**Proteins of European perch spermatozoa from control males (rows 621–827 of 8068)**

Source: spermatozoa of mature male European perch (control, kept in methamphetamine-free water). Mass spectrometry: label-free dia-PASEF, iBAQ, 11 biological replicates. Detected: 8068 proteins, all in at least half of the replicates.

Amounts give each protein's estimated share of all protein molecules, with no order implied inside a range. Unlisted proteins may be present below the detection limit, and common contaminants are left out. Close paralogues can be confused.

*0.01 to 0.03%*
symbol	name
AFMID	Kynurenine formamidase
ASNA1	Anion-transporting ATPase-like domain-containing protein
C3UZZ0	C-type lectin 13
ENOPH1	Enolase-phosphatase E1
EPR50_G00014280	Mycbp-associated protein
EPR50_G00015280	PCI domain-containing protein
EPR50_G00024010	2-oxoisovalerate dehydrogenase subunit alpha
EPR50_G00038230	Ubiquitin-like domain-containing protein
EPR50_G00038760	Uncharacterized protein
EPR50_G00042780	Isocitrate dehydrogenase
EPR50_G00051720	Uncharacterized protein
EPR50_G00055980	glutamine--fructose-6-phosphate transaminase (isomerizing)
EPR50_G00059410	PTHB1 N-terminal domain-containing protein
EPR50_G00066090	Protein kinase domain-containing protein
EPR50_G00083890	Guanine nucleotide-binding protein G(O) subunit alpha
EPR50_G00094740	PurE domain-containing protein
EPR50_G00097220	MICOS complex subunit MIC13
EPR50_G00099770	Dynamin-like GTPase OPA1, mitochondrial
EPR50_G00106020	Septin
EPR50_G00112500	Teneurin transmembrane protein 2
EPR50_G00114910	Intraflagellar transport 88 homolog
EPR50_G00119460	carbamoyl-phosphate synthase (ammonia)
EPR50_G00131810	Nucleolar GTP-binding protein 1
EPR50_G00132610	Prohibitin
EPR50_G00141630	ADF-H domain-containing protein
EPR50_G00143700	NADH dehydrogenase [ubiquinone] 1 alpha subcomplex subunit 2
EPR50_G00145310	Ig-like domain-containing protein
EPR50_G00147870	NADH dehydrogenase [ubiquinone] flavoprotein 1, mitochondrial
EPR50_G00162160	Cilia- and flagella-associated protein HOATZ
EPR50_G00168170	Rab-GAP TBC domain-containing protein
EPR50_G00170180	Nucleoporin Nup54 alpha-helical domain-containing protein
EPR50_G00171270	Deoxynucleoside kinase domain-containing protein
EPR50_G00172690	Ubiquitin-like domain-containing protein
EPR50_G00173480	Hydroxysteroid dehydrogenase-like protein 2
EPR50_G00181820	carbonyl reductase (NADPH)
EPR50_G00182650	Adipocyte plasma membrane-associated protein
EPR50_G00189090	PR domain zinc finger protein 1
EPR50_G00206120	Serine/threonine-protein phosphatase
EPR50_G00210440	Charged multivesicular body protein 6
EPR50_G00214060	26S proteasome regulatory subunit 8
EPR50_G00239510	Centrosomal protein of 70 kDa
EPR50_G00241170	glutaminase
ITPA	Inosine triphosphate pyrophosphatase
Myl2	Myosin regulatory light chain 2 smooth muscle isoform
PFLUV_G00002470	Nucleoporin Nup133/Nup155-like C-terminal domain-containing protein
PFLUV_G00003620	SUN domain-containing protein
PFLUV_G00005750	Phosphoglycerate mutase
PFLUV_G00006010	Tubulin beta chain
PFLUV_G00006490	Xaa-Pro aminopeptidase 1
PFLUV_G00008340	Septin-type G domain-containing protein
PFLUV_G00009630	Dehydrogenase/reductase SDR family member 6
PFLUV_G00012520	Proteasome subunit beta
PFLUV_G00013910	NADH dehydrogenase [ubiquinone] iron-sulfur protein 8, mitochondrial
PFLUV_G00013950	Signal peptidase complex subunit 3
PFLUV_G00014230	Calcium-transporting ATPase
PFLUV_G00018720	26S proteasome non-ATPase regulatory subunit 2
PFLUV_G00020000	2-hydroxyacyl-CoA lyase 2
PFLUV_G00023030	Signal recognition particle receptor subunit beta
PFLUV_G00024000	Isobutyryl-CoA dehydrogenase, mitochondrial
PFLUV_G00026690	26S proteasome non-ATPase regulatory subunit 8
PFLUV_G00027930	Mitochondrial carrier homolog 2
PFLUV_G00030580	MPN domain-containing protein
PFLUV_G00033070	Programmed cell death protein 5
PFLUV_G00034460	Signal peptidase complex catalytic subunit SEC11
PFLUV_G00040390	Dolichyl-diphosphooligosaccharide--protein glycosyltransferase subunit 1
PFLUV_G00040820	26S proteasome non-ATPase regulatory subunit 6
PFLUV_G00040990	Anaphase-promoting complex subunit 4 WD40 domain-containing protein
PFLUV_G00044400	Succinate dehydrogenase [ubiquinone] iron-sulfur subunit, mitochondrial
PFLUV_G00046610	POC1 centriolar protein homolog A
PFLUV_G00046960	Serine hydroxymethyltransferase
PFLUV_G00053450	SAP domain-containing protein
PFLUV_G00054310	Sushi domain-containing protein
PFLUV_G00056060	Glycerol-3-phosphate dehydrogenase
PFLUV_G00057740	Acylamino-acid-releasing enzyme
PFLUV_G00058850	EF-hand domain-containing protein
PFLUV_G00060250	Coiled-coil domain-containing protein 30
PFLUV_G00061520	Abnormal spindle-like microcephaly-associated protein ASH domain-containing protein
PFLUV_G00062810	NSFL1 cofactor p47
PFLUV_G00066990	Serine/threonine-protein phosphatase
PFLUV_G00070170	Trichoplein keratin filament-binding protein
PFLUV_G00072870	Large ribosomal subunit protein eL6
PFLUV_G00073410	methylcrotonoyl-CoA carboxylase
PFLUV_G00074480	Uncharacterized protein
PFLUV_G00076620	E2 ubiquitin-conjugating enzyme
PFLUV_G00081330	Proteasome subunit alpha type
PFLUV_G00084550	Protein transport protein Sec61 subunit beta
PFLUV_G00085190	FAD synthase
PFLUV_G00086300	Cytochrome c oxidase subunit
PFLUV_G00086470	H15 domain-containing protein
PFLUV_G00086530	Glyceraldehyde-3-phosphate dehydrogenase
PFLUV_G00087560	Apolipoprotein Eb
PFLUV_G00091470	Dendritic cell-specific transmembrane protein-like domain-containing protein
PFLUV_G00092010	2,4-dienoyl-CoA reductase [(3E)-enoyl-CoA-producing]
PFLUV_G00094530	Calcium-transporting ATPase
PFLUV_G00096990	Glycine cleavage system H protein
PFLUV_G00097950	Isocitrate dehydrogenase
PFLUV_G00099620	Endoplasmin
PFLUV_G00101160	L-lactate dehydrogenase
PFLUV_G00101440	Coiled-coil domain-containing protein 77
PFLUV_G00103880	Nucleoporin 205
PFLUV_G00104350	D-lactate dehydrogenase (cytochrome)
PFLUV_G00105690	Uncharacterized protein
PFLUV_G00105710	SGTA homodimerisation domain-containing protein
PFLUV_G00105990	H15 domain-containing protein
PFLUV_G00106770	Cystatin fetuin-B-type domain-containing protein
PFLUV_G00108570	Domain of unknown function with conserved HDNR motif domain-containing protein
PFLUV_G00109020	NADH dehydrogenase [ubiquinone] 1 alpha subcomplex subunit 7
PFLUV_G00109480	Profilin
PFLUV_G00109520	26S proteasome non-ATPase regulatory subunit 1
PFLUV_G00110270	Mitochondrial import inner membrane translocase subunit
PFLUV_G00113480	alcohol dehydrogenase (NADP(+))
PFLUV_G00114230	Cystatin domain-containing protein
PFLUV_G00117710	Long-chain-fatty-acid--CoA ligase
PFLUV_G00119940	MICOS complex subunit MIC60
PFLUV_G00122410	Glyoxylate reductase/hydroxypyruvate reductase a
PFLUV_G00124070	Uncharacterized protein
PFLUV_G00126470	Dihydropteridine reductase
PFLUV_G00126550	Transmembrane protein 33
PFLUV_G00126800	ADP-ribosylation factor-like 9
PFLUV_G00129790	Biliverdin reductase A
PFLUV_G00130300	Ras-related protein Rab-2A
PFLUV_G00132360	thioredoxin-dependent peroxiredoxin
PFLUV_G00134100	Translocation protein SEC62
PFLUV_G00137190	NADH dehydrogenase [ubiquinone] 1 alpha subcomplex subunit 13
PFLUV_G00145950	Acid phosphatase
PFLUV_G00147330	DJ-1/PfpI domain-containing protein
PFLUV_G00148830	NADH dehydrogenase [ubiquinone] 1 alpha subcomplex subunit 10, mitochondrial
PFLUV_G00149910	Phosphodiesterase
PFLUV_G00158270	O(6)-methylguanine-induced apoptosis 2
PFLUV_G00163740	UDP-glucuronosyltransferase
PFLUV_G00168590	N-acylneuraminate cytidylyltransferase
PFLUV_G00173290	NADH dehydrogenase [ubiquinone] 1 alpha subcomplex subunit 6
PFLUV_G00174570	B9 domain-containing protein 1
PFLUV_G00174990	Dehydrogenase/reductase SDR family member 7B
PFLUV_G00176680	TOG domain-containing protein
PFLUV_G00176930	RRM domain-containing protein
PFLUV_G00177750	Ribosomal protein L7/L12 C-terminal domain-containing protein
PFLUV_G00179550	5-nucleotidase
PFLUV_G00180180	NADH dehydrogenase 1 alpha subcomplex subunit 4
PFLUV_G00180450	Ubiquitin-like domain-containing protein
PFLUV_G00184290	Nucleoside diphosphate kinase B
PFLUV_G00185400	Prefoldin subunit 1
PFLUV_G00186620	Nuclear pore complex protein Nup98-Nup96
PFLUV_G00188520	14-3-3 protein epsilon
PFLUV_G00188610	Myosin VIIAb
PFLUV_G00189270	Serine/threonine-protein phosphatase
PFLUV_G00193850	Centrosomal protein CCDC61
PFLUV_G00194480	Adenylosuccinate synthetase
PFLUV_G00194980	Beta-glucuronidase
PFLUV_G00195700	interstitial collagenase
PFLUV_G00197180	Target of rapamycin complex 2 subunit MAPKAP1
PFLUV_G00197340	Non-canonical purine NTP phosphatase/PRRC1 domain-containing protein
PFLUV_G00198990	Sjogren syndrome nuclear autoantigen 1
PFLUV_G00201130	Protein FAM136A
PFLUV_G00201240	Oxysterol-binding protein
PFLUV_G00201360	Annexin
PFLUV_G00205850	EF-hand domain-containing protein
PFLUV_G00206570	SCP2 domain-containing protein
PFLUV_G00210520	Serpin domain-containing protein
PFLUV_G00211050	Methylmalonyl-CoA mutase, mitochondrial
PFLUV_G00213040	Transmembrane emp24 domain-containing protein 10
PFLUV_G00213460	Phosphotyrosine protein phosphatase I domain-containing protein
PFLUV_G00214390	Protein disulfide-isomerase A6
PFLUV_G00215180	Protein C10
PFLUV_G00218700	Peptidase M23 domain-containing protein
PFLUV_G00221830	Mitotic-spindle organizing protein 1
PFLUV_G00222640	Annexin
PFLUV_G00226940	Propionyl-CoA carboxylase alpha chain, mitochondrial
PFLUV_G00227400	Ras-related protein Rab-1A
PFLUV_G00227880	Enolase 4
PFLUV_G00228250	Serine/threonine protein phosphatase 2A regulatory subunit
PFLUV_G00230990	Prostaglandin reductase 2
PFLUV_G00231390	Receptor expression-enhancing protein
PFLUV_G00231870	Fatty acid-binding protein, brain
PFLUV_G00233520	Cilia- and flagella-associated protein 99
PFLUV_G00234010	Basal body-orientation factor 1
PFLUV_G00234290	Dihydrolipoyllysine-residue succinyltransferase component of 2-oxoglutarate dehydrogenase complex, mitochondrial
PFLUV_G00235530	UDP-glucose 4-epimerase
PFLUV_G00237870	TOG domain-containing protein
PFLUV_G00242110	Ornithine aminotransferase
PFLUV_G00245600	Peptidase M16 N-terminal domain-containing protein
PFLUV_G00246090	Globin domain-containing protein
PFLUV_G00246530	Mitochondrial import receptor subunit TOM22 homolog
PFLUV_G00248930	Leucine-rich repeat-containing protein 45
PFLUV_G00253340	Ras-related protein Rab-18
PFLUV_G00254460	protein disulfide-isomerase
PFLUV_G00254580	C2HC/C3H-type domain-containing protein
PFLUV_G00256180	Cystatin domain-containing protein
PFLUV_G00256200	Protein MIX23
PFLUV_G00258090	Enkurin domain-containing protein
PFLUV_G00258540	Proteasome activator complex subunit 2
PFLUV_G00259710	ACB domain-containing protein
PFLUV_G00263470	Uncharacterized protein
PFLUV_G00267950	KIND domain-containing protein
PFLUV_G00270210	Trifunctional purine biosynthetic protein adenosine-3
PFLUV_G00270250	Gamma-glutamylaminecyclotransferase
PFLUV_G00270700	C2H2-type domain-containing protein
PFLUV_G00270970	Complex I assembly factor TIMMDC1, mitochondrial
PFLUV_G00271360	Abnormal spindle-like microcephaly-associated protein ASH domain-containing protein
PFLUV_G00273320	Band 7 domain-containing protein
PFLUV_G00278050	Protein disulfide-isomerase
PROSC	Pyridoxal phosphate homeostasis protein
Slc25a11	Mitochondrial 2-oxoglutarate/malate carrier protein

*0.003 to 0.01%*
gene	protein_name
EPR50_G00200790	Proteasome subunit alpha type
PFLUV_G00084640	PPM-type phosphatase domain-containing protein
PFLUV_G00162200	Cytoplasmic aconitate hydratase
PFLUV_G00189610	Septin